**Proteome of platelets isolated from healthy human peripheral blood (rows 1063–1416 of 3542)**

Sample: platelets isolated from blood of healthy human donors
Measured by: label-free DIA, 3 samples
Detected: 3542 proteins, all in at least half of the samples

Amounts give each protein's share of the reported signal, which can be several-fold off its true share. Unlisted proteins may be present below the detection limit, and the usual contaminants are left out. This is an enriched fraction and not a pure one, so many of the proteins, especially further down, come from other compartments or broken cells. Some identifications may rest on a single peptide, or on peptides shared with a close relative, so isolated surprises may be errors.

1063. IL1RAP [Q9NPH3]  58 ppm, usual location: cell membrane and secreted
1064. SERPINA3 [P01011]  58 ppm, usual location: secreted
1065. HARS1 [P12081]  58 ppm, usual location: cytoplasm
1066. COPE [O14579]  58 ppm, usual location: cytoplasm and Golgi
1067. GLIPR2 [Q9H4G4]  58 ppm, usual location: Golgi
1068. GLB1 [P16278]  58 ppm, usual location: lysosome and cytoplasm
1069. CBR3 [O75828]  58 ppm, usual location: cytoplasm
1070. PARK7 [Q99497]  58 ppm, usual location: cell membrane and cytoplasm
1071. SNX12 [Q9UMY4]  58 ppm, usual location: membrane
1072. PACS1 [Q6VY07]  58 ppm, usual location: Golgi
1073. PRKACB [P22694]  58 ppm, usual location: cytoplasm and cell membrane
1074. NBEAL2 [Q6ZNJ1]  57 ppm, usual location: endoplasmic reticulum
1075. CLCN4 [P51793]  57 ppm, usual location: early endosome membrane and late endosome membrane
1076. ICAM2 [P13598]  57 ppm, usual location: membrane and cell projection
1077. EIF3B [P55884]  57 ppm, usual location: cytoplasm and stress granule
1078. IST1 [P53990]  57 ppm, usual location: cytoplasmic vesicle and cytoplasm
1079. HEXA [P06865]  57 ppm, usual location: lysosome
1080. COPB1 [P53618]  57 ppm, usual location: cytoplasm and Golgi
1081. PRSS50 [Q9UI38]  57 ppm, usual location: endoplasmic reticulum
1082. ATP5MG [O75964]  57 ppm, usual location: mitochondrion
1083. PGM1 [P36871]  57 ppm, usual location: cytoplasm
1084. SELENBP1 [Q13228]  56 ppm, usual location: nucleus and cytoplasm
1085. HTRA2 [O43464]  56 ppm, usual location: mitochondrion and endoplasmic reticulum
1086. RBCK1 [Q9BYM8]  56 ppm
1087. EPB41 [P11171]  56 ppm, usual location: cytoplasm and cytoskeleton
1088. JAM3 [Q9BX67]  56 ppm, usual location: cell membrane and cell junction
1089. NSDHL [Q15738]  56 ppm, usual location: endoplasmic reticulum and lipid droplet
1090. METAP1 [P53582]  56 ppm, usual location: cytoplasm
1091. TSPAN32 [Q96QS1]  56 ppm, usual location: membrane
1092. ADSS2 [P30520]  56 ppm, usual location: cytoplasm and mitochondrion
1093. GCLM [P48507]  56 ppm
1094. GRK5 [P34947]  56 ppm, usual location: cytoplasm and nucleus
1095. SHMT2 [P34897]  56 ppm, usual location: mitochondrion and cytoplasm
1096. NDUFB11 [Q9NX14]  56 ppm, usual location: mitochondrion
1097. COMT [P21964]  56 ppm, usual location: cytoplasm and cell membrane
1098. MGST3 [O14880]  56 ppm, usual location: mitochondrion
1099. VWA5A [O00534]  56 ppm
1100. MTMR12 [Q9C0I1]  55 ppm, usual location: cytoplasm and sarcoplasmic reticulum
1101. TANGO2 [Q6ICL3]  55 ppm, usual location: cytoplasm and mitochondrion
1102. MAPRE1 [Q15691]  55 ppm, usual location: cytoplasm and cytoskeleton
1103. MBP [P02686]  55 ppm, usual location: myelin membrane and nucleus
1104. STRAP [Q9Y3F4]  55 ppm, usual location: cytoplasm and nucleus
1105. SUCLA2 [Q9P2R7]  55 ppm, usual location: mitochondrion
1106. DHRS7 [Q9Y394]  55 ppm, usual location: endoplasmic reticulum
1107. DHRS4 [Q9BTZ2]  55 ppm, usual location: peroxisome and nucleus
1108. SNAP29 [O95721]  55 ppm, usual location: cytoplasm and Golgi
1109. RAB12 [Q6IQ22]  55 ppm, usual location: recycling endosome membrane and lysosome
1110. GALNT1 [Q10472]  55 ppm, usual location: Golgi and secreted
1111. LASP1 [Q14847]  55 ppm, usual location: cytoplasm and cell cortex
1112. NFU1 [Q9UMS0]  55 ppm, usual location: mitochondrion and cytoplasm
1113. RNF7 [Q9UBF6]  55 ppm, usual location: cytoplasm and nucleus
1114. MAPKAPK2 [P49137]  55 ppm, usual location: cytoplasm and nucleus
1115. AAMDC [Q9H7C9]  55 ppm, usual location: cytoplasm
1116. RTN1 [Q16799]  55 ppm, usual location: endoplasmic reticulum and Golgi
1117. ARL2 [P36404]  54 ppm, usual location: mitochondrion and cytoplasm
1118. GNG5 [P63218]  54 ppm, usual location: cell membrane
1119. CCL5 [P13501]  54 ppm, usual location: secreted
1120. NCKIPSD [Q9NZQ3]  54 ppm, usual location: nucleus
1121. SPHK1 [Q9NYA1]  54 ppm, usual location: cytoplasm and nucleus
1122. PDIA4 [P13667]  54 ppm, usual location: endoplasmic reticulum and melanosome
1123. SUSD1 [Q6UWL2]  54 ppm, usual location: membrane
1124. PLCG2 [P16885]  54 ppm, usual location: membrane raft
1125. ALG5 [Q9Y673]  54 ppm, usual location: endoplasmic reticulum
1126. PLGRKT [Q9HBL7]  54 ppm, usual location: cell membrane
1127. TMEM68 [Q96MH6]  54 ppm, usual location: endoplasmic reticulum
1128. DUSP22 [Q9NRW4]  54 ppm, usual location: cytoplasm
1129. CXCL3 [P19876]  53 ppm, usual location: secreted
1130. TST [Q16762]  53 ppm, usual location: mitochondrion
1131. GFOD1 [Q9NXC2]  53 ppm, usual location: secreted
1132. WIPI1 [Q5MNZ9]  53 ppm, usual location: Golgi and endosome
1133. PTPN18 [Q99952]  53 ppm, usual location: nucleus and cytoplasm
1134. ARL6IP5 [O75915]  53 ppm, usual location: endoplasmic reticulum and cell membrane
1135. PLXDC2 [Q6UX71]  53 ppm, usual location: membrane
1136. CEP44 [Q9C0F1]  53 ppm, usual location: cytoplasm and cytoskeleton
1137. CNP [P09543]  53 ppm, usual location: membrane and melanosome
1138. GORASP2 [Q9H8Y8]  53 ppm, usual location: Golgi and endoplasmic reticulum
1139. AGT [P01019]  53 ppm, usual location: secreted
1140. EI24 [O14681]  53 ppm, usual location: nucleus and cytoplasm
1141. STK4 [Q13043]  53 ppm, usual location: cytoplasm and nucleus
1142. ETF1 [P62495]  53 ppm, usual location: cytoplasm
1143. LOXL3 [P58215]  53 ppm, usual location: secreted and extracellular space
1144. UFD1 [Q92890]  53 ppm, usual location: nucleus and cytoplasm
1145. EEF1G [P26641]  53 ppm
1146. BAG6 [P46379]  53 ppm, usual location: cytoplasm and cytosol
1147. ABI2 [Q9NYB9]  52 ppm, usual location: cytoplasm and nucleus
1148. WAS [P42768]  52 ppm, usual location: cytoplasm and cytoskeleton
1149. UMPS [P11172]  52 ppm
1150. EFNB1 [P98172]  52 ppm, usual location: cell membrane and membrane raft
1151. ATP5IF1 [Q9UII2]  52 ppm, usual location: mitochondrion
1152. NDUFV1 [P49821]  52 ppm, usual location: mitochondrion
1153. PTPN11 [Q06124]  52 ppm, usual location: cytoplasm and nucleus
1154. GRHPR [Q9UBQ7]  52 ppm
1155. SCRN2 [Q96FV2]  52 ppm
1156. SSR1 [P43307]  52 ppm, usual location: endoplasmic reticulum
1157. PPM1B [O75688]  52 ppm, usual location: cytoplasm and cytosol
1158. PSMD11 [O00231]  52 ppm, usual location: nucleus and cytoplasm
1159. GMPPB [Q9Y5P6]  52 ppm, usual location: cytoplasm
1160. GSTZ1 [O43708]  52 ppm, usual location: cytoplasm
1161. MAPRE2 [Q15555]  52 ppm, usual location: cytoplasm and cytoskeleton
1162. DCXR [Q7Z4W1]  52 ppm, usual location: membrane
1163. TMEM263 [Q8WUH6]  52 ppm, usual location: membrane
1164. QDPR [P09417]  51 ppm
1165. AZGP1 [P25311]  51 ppm, usual location: secreted
1166. GATD1 [Q8NB37]  51 ppm, usual location: secreted and early endosome
1167. TUBA3C/TUBA3D [P0DPH7]  51 ppm, usual location: cytoplasm and cytoskeleton
1168. HRG [P04196]  51 ppm, usual location: secreted
1169. TSNAX [Q99598]  51 ppm, usual location: cytoplasm and perinuclear region
1170. PDHB [P11177]  51 ppm, usual location: mitochondrion
1171. PTK2 [Q05397]  51 ppm, usual location: cell junction and focal adhesion
1172. IGHV3-11 [P01762]  51 ppm, usual location: secreted and cell membrane
1173. SUCLG1 [P53597]  50 ppm, usual location: mitochondrion
1174. ACADVL [P49748]  50 ppm, usual location: mitochondrion
1175. XPNPEP1 [Q9NQW7]  50 ppm, usual location: cytoplasm and cytosol
1176. SLC25A11 [Q02978]  50 ppm, usual location: mitochondrion
1177. CSNK2A1/CSNK2A3 [P68400]  50 ppm, usual location: nucleus
1178. MAGT1 [Q9H0U3]  50 ppm, usual location: cell membrane and endoplasmic reticulum
1179. ATE1 [O95260]  50 ppm, usual location: nucleus and cytoplasm
1180. MOSPD2 [Q8NHP6]  50 ppm, usual location: endoplasmic reticulum
1181. GPD1L [Q8N335]  50 ppm, usual location: cytoplasm
1182. HGD [Q93099]  50 ppm
1183. ACAD8 [Q9UKU7]  50 ppm, usual location: mitochondrion
1184. SEC22B [O75396]  50 ppm, usual location: endoplasmic reticulum and Golgi
1185. KYAT3 [Q6YP21]  50 ppm
1186. CSE1L [P55060]  50 ppm, usual location: cytoplasm and nucleus
1187. CDC23 [Q9UJX2]  50 ppm
1188. COX5B [P10606]  50 ppm, usual location: mitochondrion
1189. HNRNPK [P61978]  50 ppm, usual location: cytoplasm and nucleus
1190. ST6GAL1 [P15907]  50 ppm, usual location: Golgi and secreted
1191. SARS2 [Q9NP81]  50 ppm, usual location: mitochondrion
1192. VPS29 [Q9UBQ0]  50 ppm, usual location: cytoplasm and membrane
1193. MIF4GD [A9UHW6]  49 ppm, usual location: cytoplasm and nucleus
1194. FBXL20 [Q96IG2]  49 ppm, usual location: cytoplasm
1195. CETP [P11597]  49 ppm, usual location: secreted
1196. DIABLO [Q9NR28]  49 ppm, usual location: mitochondrion and cytoplasm
1197. HS2ST1 [Q7LGA3]  49 ppm, usual location: Golgi
1198. ATP5PB [P24539]  49 ppm, usual location: mitochondrion
1199. NUCB2 [P80303]  49 ppm, usual location: Golgi and membrane
1200. LRRC40 [Q9H9A6]  49 ppm
1201. RALA [P11233]  49 ppm, usual location: cell membrane and cleavage furrow
1202. MTAP [Q13126]  49 ppm, usual location: cytoplasm and nucleus
1203. MAP3K7 [O43318]  49 ppm, usual location: cytoplasm and cell membrane
1204. NUDC [Q9Y266]  49 ppm, usual location: cytoplasm and cytoskeleton
1205. SCAMP2 [O15127]  49 ppm, usual location: Golgi and recycling endosome membrane
1206. LSM2 [Q9Y333]  49 ppm, usual location: nucleus
1207. CTSA [P10619]  49 ppm, usual location: lysosome
1208. ARHGAP6 [O43182]  49 ppm, usual location: cytoplasm
1209. CALHM5 [Q8N5C1]  49 ppm, usual location: membrane
1210. NCKAP1 [Q9Y2A7]  49 ppm, usual location: cell membrane and cell projection
1211. CLEC1B [Q9P126]  49 ppm, usual location: membrane
1212. IFI35 [P80217]  49 ppm, usual location: cytoplasm and nucleus
1213. MINPP1 [Q9UNW1]  49 ppm, usual location: endoplasmic reticulum and secreted
1214. LIMD1 [Q9UGP4]  49 ppm, usual location: cytoplasm and nucleus
1215. PPP2R2A [P63151]  49 ppm
1216. PPM1F [P49593]  48 ppm
1217. MRPL19 [P49406]  48 ppm, usual location: mitochondrion
1218. TSPAN4 [O14817]  48 ppm, usual location: cell membrane
1219. APOA4 [P06727]  48 ppm, usual location: secreted
1220. GMPPA [Q96IJ6]  48 ppm, usual location: cytoplasm
1221. ABRAXAS2 [Q15018]  48 ppm, usual location: cytoplasm and nucleus
1222. ARL3 [P36405]  48 ppm, usual location: Golgi and cytoplasm
1223. HSD17B4 [P51659]  48 ppm, usual location: peroxisome
1224. FGFR1OP2 [Q9NVK5]  48 ppm, usual location: cytoplasm
1225. FPGT [O14772]  48 ppm, usual location: cytoplasm
1226. COPA [P53621]  48 ppm, usual location: cytoplasm and Golgi
1227. CD63 [P08962]  48 ppm, usual location: cell membrane and lysosome
1228. PSMD4 [P55036]  48 ppm
1229. ZFYVE1 [Q9HBF4]  48 ppm, usual location: Golgi and endoplasmic reticulum
1230. HES6 [Q96HZ4]  48 ppm, usual location: nucleus
1231. FASN [P49327]  48 ppm, usual location: cytoplasm and melanosome
1232. PGM2L1 [Q6PCE3]  48 ppm, usual location: cytoplasm and cytosol
1233. TOLLIP [Q9H0E2]  48 ppm, usual location: cytoplasm and endosome
1234. MICU2 [Q8IYU8]  48 ppm, usual location: mitochondrion
1235. LZIC [Q8WZA0]  48 ppm
1236. CNPY3 [Q9BT09]  48 ppm, usual location: endoplasmic reticulum
1237. THEM6 [Q8WUY1]  48 ppm, usual location: secreted
1238. RNF213 [Q63HN8]  48 ppm, usual location: cytoplasm and cytosol
1239. CD55 [P08174]  47 ppm, usual location: cell membrane and secreted
1240. MAP2K2 [P36507]  47 ppm, usual location: cytoplasm and membrane
1241. IGKV1-17 [P01599]  47 ppm, usual location: secreted and cell membrane
1242. PRPSAP2 [O60256]  47 ppm
1243. IVD [P26440]  47 ppm, usual location: mitochondrion
1244. PPIL3 [Q9H2H8]  47 ppm
1245. APP [P05067]  47 ppm, usual location: cell membrane and membrane
1246. AHSA1 [O95433]  47 ppm, usual location: cytoplasm and cytosol
1247. B4GALT1 [P15291]  47 ppm, usual location: Golgi and cell membrane
1248. GLA [P06280]  47 ppm, usual location: lysosome
1249. TAOK3 [Q9H2K8]  47 ppm, usual location: cytoplasm and cell membrane
1250. CYB5R1 [Q9UHQ9]  47 ppm, usual location: membrane
1251. GYG1 [P46976]  47 ppm, usual location: cytoplasm and nucleus
1252. DAPP1 [Q9UN19]  47 ppm, usual location: cytoplasm and membrane
1253. PPP4R1 [Q8TF05]  47 ppm
1254. DARS2 [Q6PI48]  47 ppm, usual location: mitochondrion
1255. TRIM21 [P19474]  47 ppm, usual location: cytoplasm and cytoplasmic vesicle
1256. L3HYPDH [Q96EM0]  47 ppm
1257. RHOT2 [Q8IXI1]  47 ppm, usual location: mitochondrion
1258. PSMC1 [P62191]  47 ppm, usual location: cytoplasm and nucleus
1259. ASRGL1 [Q7L266]  47 ppm, usual location: cytoplasm
1260. WDFY1 [Q8IWB7]  47 ppm, usual location: early endosome
1261. ACADS [P16219]  46 ppm, usual location: mitochondrion
1262. NPLOC4 [Q8TAT6]  46 ppm, usual location: cytoplasm and cytosol
1263. COLGALT1 [Q8NBJ5]  46 ppm, usual location: endoplasmic reticulum
1264. TRIM58 [Q8NG06]  46 ppm
1265. LAMTOR3 [Q9UHA4]  46 ppm, usual location: late endosome membrane
1266. MVD [P53602]  46 ppm, usual location: cytoplasm
1267. VAV1 [P15498]  46 ppm
1268. CPT1A [P50416]  46 ppm, usual location: mitochondrion
1269. SAR1B [Q9Y6B6]  46 ppm, usual location: endoplasmic reticulum and Golgi
1270. BCKDK [O14874]  46 ppm, usual location: mitochondrion
1271. EIF3D [O15371]  46 ppm, usual location: cytoplasm
1272. MPRIP [Q6WCQ1]  46 ppm, usual location: cytoplasm and cytoskeleton
1273. AGO1 [Q9UL18]  46 ppm, usual location: cytoplasm and p-body
1274. MARS1 [P56192]  46 ppm, usual location: cytoplasm and cytosol
1275. CASP3 [P42574]  46 ppm, usual location: cytoplasm
1276. MCU [Q8NE86]  46 ppm, usual location: mitochondrion
1277. ATP6V1G1 [O75348]  46 ppm, usual location: apical cell membrane
1278. BPNT1 [O95861]  45 ppm
1279. DPP3 [Q9NY33]  45 ppm, usual location: cytoplasm and cytosol
1280. PSMD6 [Q15008]  45 ppm
1281. DNPH1 [O43598]  45 ppm, usual location: cytoplasm and nucleus
1282. ARRDC1 [Q8N5I2]  45 ppm, usual location: cell membrane
1283. UPF3B [Q9BZI7]  45 ppm, usual location: nucleus and cytoplasm
1284. BAG2 [O95816]  45 ppm
1285. RGS10 [O43665]  45 ppm, usual location: cytoplasm and cytosol
1286. TJP2 [Q9UDY2]  45 ppm, usual location: cell junction and adherens junction
1287. UBA5 [Q9GZZ9]  45 ppm, usual location: cytoplasm and nucleus
1288. ESYT2 [A0FGR8]  45 ppm, usual location: cell membrane and endoplasmic reticulum
1289. CLEC11A [Q9Y240]  45 ppm, usual location: cytoplasm and secreted
1290. PSMF1 [Q92530]  45 ppm, usual location: cytoplasm and endoplasmic reticulum
1291. PIP4K2A [P48426]  45 ppm, usual location: cell membrane and nucleus
1292. IMPDH2 [P12268]  45 ppm, usual location: cytoplasm and nucleus
1293. ETFA [P13804]  45 ppm, usual location: mitochondrion
1294. TARS1 [P26639]  45 ppm, usual location: cytoplasm
1295. SEC24C [P53992]  44 ppm, usual location: cytoplasmic vesicle and copii-coated vesicle membrane
1296. IPO7 [O95373]  44 ppm, usual location: cytoplasm and nucleus
1297. GGA1 [Q9UJY5]  44 ppm, usual location: Golgi and endosome membrane
1298. VPS16 [Q9H269]  44 ppm, usual location: late endosome membrane and lysosome
1299. CASP8 [Q14790]  44 ppm, usual location: cytoplasm and nucleus
1300. SH3GLB2 [Q9NR46]  44 ppm, usual location: cytoplasm
1301. LACTB2 [Q53H82]  44 ppm, usual location: mitochondrion
1302. CPOX [P36551]  44 ppm, usual location: mitochondrion
1303. UBE4A [Q14139]  44 ppm, usual location: cytoplasm
1304. RFT1 [Q96AA3]  44 ppm, usual location: endoplasmic reticulum
1305. SH3GLB1 [Q9Y371]  44 ppm, usual location: cytoplasm and Golgi
1306. MTHFR [P42898]  44 ppm
1307. EIF2B4 [Q9UI10]  44 ppm, usual location: cytoplasm and cytosol
1308. FKBP5 [Q13451]  44 ppm, usual location: cytoplasm and nucleus
1309. STMN1 [P16949]  44 ppm, usual location: cytoplasm and cytoskeleton
1310. RAB4A [P20338]  44 ppm, usual location: membrane and cytoplasm
1311. DDX6 [P26196]  44 ppm, usual location: cytoplasm and p-body
1312. CERS2 [Q96G23]  44 ppm, usual location: endoplasmic reticulum
1313. MCCC1 [Q96RQ3]  44 ppm, usual location: mitochondrion
1314. NT5DC1 [Q5TFE4]  44 ppm
1315. TFRC [P02786]  44 ppm, usual location: cell membrane and melanosome
1316. COPG1 [Q9Y678]  44 ppm, usual location: cytoplasm and Golgi
1317. TAX1BP3 [O14907]  44 ppm, usual location: cytoplasm and nucleus
1318. NIF3L1 [Q9GZT8]  44 ppm, usual location: cytoplasm and nucleus
1319. DYNLL1 [P63167]  43 ppm, usual location: cytoplasm and cytoskeleton
1320. GHDC [Q8N2G8]  43 ppm, usual location: endoplasmic reticulum and nucleus
1321. PSMG1 [O95456]  43 ppm, usual location: cytoplasm and endoplasmic reticulum
1322. SURF1 [Q15526]  43 ppm, usual location: mitochondrion
1323. STAT5B [P51692]  43 ppm, usual location: cytoplasm and nucleus
1324. UBE2N [P61088]  43 ppm, usual location: nucleus and cytoplasm
1325. AHCYL2 [Q96HN2]  43 ppm, usual location: cytoplasm and microsome
1326. RPS6KB1 [P23443]  43 ppm, usual location: synapse and synaptosome
1327. ACSF3 [Q4G176]  43 ppm, usual location: mitochondrion
1328. SEPTIN6 [Q14141]  43 ppm, usual location: cytoplasm and cytoskeleton
1329. SUCLG2 [Q96I99]  43 ppm, usual location: mitochondrion
1330. SLC25A24 [Q6NUK1]  43 ppm, usual location: mitochondrion
1331. STAM [Q92783]  43 ppm, usual location: cytoplasm and early endosome membrane
1332. PSMD7 [P51665]  43 ppm
1333. GAK [O14976]  43 ppm, usual location: cytoplasm and perinuclear region
1334. MFN2 [O95140]  43 ppm, usual location: mitochondrion
1335. NAE1 [Q13564]  43 ppm, usual location: cell membrane
1336. TMEM63B [Q5T3F8]  43 ppm, usual location: cell membrane and endoplasmic reticulum
1337. SERPIND1 [P05546]  43 ppm
1338. PPP2R5A [Q15172]  43 ppm, usual location: cytoplasm and nucleus
1339. RILP [Q96NA2]  43 ppm, usual location: late endosome membrane and lysosome
1340. NSF [P46459]  43 ppm, usual location: cytoplasm
1341. CRYZ [Q08257]  43 ppm, usual location: cytoplasm
1342. WDR26 [Q9H7D7]  42 ppm, usual location: cytoplasm and nucleus
1343. GGT3P/GGT1/GGT2P [A6NGU5]  42 ppm, usual location: membrane
1344. PTPN7 [P35236]  42 ppm, usual location: cytoplasm and cytoskeleton
1345. EMC2 [Q15006]  42 ppm, usual location: endoplasmic reticulum
1346. PARD3 [Q8TEW0]  42 ppm, usual location: cytoplasm and endomembrane system
1347. LSM1 [O15116]  42 ppm, usual location: cytoplasm and p-body
1348. RAB13 [P51153]  42 ppm, usual location: cell membrane and cytoplasmic vesicle membrane
1349. P3H1 [Q32P28]  42 ppm, usual location: endoplasmic reticulum and secreted
1350. CRAT [P43155]  42 ppm, usual location: endoplasmic reticulum and peroxisome
1351. NCK1 [P16333]  42 ppm, usual location: cytoplasm and endoplasmic reticulum
1352. TRIM56 [Q9BRZ2]  42 ppm, usual location: cytoplasm
1353. SPN [P16150]  42 ppm, usual location: membrane and cell projection
1354. RAPGEF2 [Q9Y4G8]  42 ppm, usual location: cytoplasm and perinuclear region
1355. TRPV2 [Q9Y5S1]  42 ppm, usual location: cell membrane and cytoplasm
1356. ANXA4 [P09525]  42 ppm, usual location: zymogen granule membrane
1357. SEC23IP [Q9Y6Y8]  42 ppm, usual location: cytoplasmic vesicle and copii-coated vesicle membrane
1358. DLAT [P10515]  42 ppm, usual location: mitochondrion
1359. NDUFB5 [O43674]  42 ppm, usual location: mitochondrion
1360. BABAM2 [Q9NXR7]  42 ppm, usual location: cytoplasm and nucleus
1361. GSPT1 [P15170]  42 ppm
1362. FCN2 [Q15485]  42 ppm, usual location: secreted
1363. SEC23A [Q15436]  42 ppm, usual location: cytoplasmic vesicle and copii-coated vesicle membrane
1364. EIF3H [O15372]  42 ppm, usual location: cytoplasm
1365. MASP2 [O00187]  42 ppm, usual location: secreted
1366. AFG3L2 [Q9Y4W6]  42 ppm, usual location: mitochondrion
1367. SNX5 [Q9Y5X3]  41 ppm, usual location: endosome and early endosome
1368. TC2N [Q8N9U0]  41 ppm, usual location: nucleus
1369. ARHGAP15 [Q53QZ3]  41 ppm, usual location: cytoplasm and membrane
1370. ELOC [Q15369]  41 ppm, usual location: nucleus
1371. DERL1 [Q9BUN8]  41 ppm, usual location: endoplasmic reticulum
1372. PPP1R7 [Q15435]  41 ppm, usual location: nucleus
1373. TXNDC12 [O95881]  41 ppm, usual location: endoplasmic reticulum
1374. ACADM [P11310]  41 ppm, usual location: mitochondrion
1375. CAB39 [Q9Y376]  41 ppm, usual location: cytoplasm
1376. UQCRH [P07919]  41 ppm, usual location: mitochondrion
1377. CD37 [P11049]  41 ppm, usual location: cell membrane
1378. SNX17 [Q15036]  41 ppm, usual location: cytoplasm and early endosome
1379. NECTIN2 [Q92692]  41 ppm, usual location: cell membrane
1380. MT-ATP8 [P03928]  41 ppm, usual location: mitochondrion
1381. MAGED2 [Q9UNF1]  41 ppm
1382. NAP1L4 [Q99733]  41 ppm, usual location: nucleus and cytoplasm
1383. SHPK [Q9UHJ6]  41 ppm, usual location: cytoplasm
1384. UBA6 [A0AVT1]  41 ppm
1385. AARS1 [P49588]  41 ppm, usual location: cytoplasm and nucleus
1386. RBPMS2 [Q6ZRY4]  41 ppm, usual location: cytoplasm and nucleus
1387. ATP6V1E1 [P36543]  41 ppm, usual location: apical cell membrane and cytoplasmic vesicle
1388. SVEP1 [Q4LDE5]  41 ppm, usual location: secreted and nucleus
1389. AGFG1 [P52594]  41 ppm, usual location: nucleus and cytoplasmic vesicle
1390. CTDSP1 [Q9GZU7]  41 ppm, usual location: nucleus
1391. RAP1GDS1 [P52306]  41 ppm, usual location: cytoplasm and cytosol
1392. CD93 [Q9NPY3]  40 ppm, usual location: cell membrane
1393. RAB37 [Q96AX2]  40 ppm, usual location: cytoplasmic vesicle and cell projection
1394. DENR [O43583]  40 ppm, usual location: cytoplasm
1395. NCK2 [O43639]  40 ppm, usual location: cytoplasm and endoplasmic reticulum
1396. RABIF [P47224]  40 ppm
1397. DNAJB2 [P25686]  40 ppm, usual location: cytoplasm and nucleus
1398. RAB22A [Q9UL26]  40 ppm, usual location: endosome membrane and cell membrane
1399. NIT2 [Q9NQR4]  40 ppm, usual location: cytoplasm
1400. TPST2 [O60704]  40 ppm, usual location: Golgi
1401. IVL [P07476]  40 ppm, usual location: cytoplasm
1402. TBC1D15 [Q8TC07]  40 ppm, usual location: cytoplasm
1403. BNIP2 [Q12982]  40 ppm, usual location: cytoplasm and perinuclear region
1404. NDUFA10 [O95299]  40 ppm, usual location: mitochondrion
1405. GIT1 [Q9Y2X7]  40 ppm, usual location: cytoplasm and synapse
1406. PSME2 [Q9UL46]  40 ppm
1407. PGAM5 [Q96HS1]  40 ppm, usual location: mitochondrion
1408. SLC3A2 [P08195]  40 ppm, usual location: apical cell membrane and cell membrane
1409. ADD2 [P35612]  40 ppm, usual location: cytoplasm and cytoskeleton
1410. OCIAD1 [Q9NX40]  40 ppm, usual location: endosome
1411. CTPS2 [Q9NRF8]  40 ppm
1412. GABARAPL2 [P60520]  40 ppm, usual location: cytoplasmic vesicle and autophagosome
1413. NEXN [Q0ZGT2]  40 ppm, usual location: cytoplasm and cytoskeleton
1414. CASP6 [P55212]  40 ppm, usual location: cytoplasm and nucleus
1415. UBE2J1 [Q9Y385]  39 ppm, usual location: endoplasmic reticulum
1416. CA13 [Q8N1Q1]  39 ppm